# Rattus norvegicus Coa6 Cytochrome c oxidase assembly factor 6

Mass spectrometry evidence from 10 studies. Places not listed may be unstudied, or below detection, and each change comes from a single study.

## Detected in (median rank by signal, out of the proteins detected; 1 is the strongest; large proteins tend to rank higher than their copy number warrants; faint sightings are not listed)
atrial cardiomyocytes; no. 1600 of 4400 (1 study)
heart; no. 2300 of 4400 (3 studies, 1400 to 3500)
submandibular gland; no. 2400 of 4700 (1 study)
cardiomyocytes; no. 2400 of 4000 (1 study)
heart left ventricle; no. 2200 of 3300 (1 study)
glomerulus; no. 3300 of 6200 (1 study)
kidney tubules; no. 3400 of 5900 (1 study)
bone marrow mesenchymal stromal cells; no. 3900 of 7300 (1 study)

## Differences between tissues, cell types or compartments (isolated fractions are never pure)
defect callus with scaffold vs contralateral bone, diabetic rats, 21 days, in femoral bone tissue of rats: 2.6-fold higher (n=4)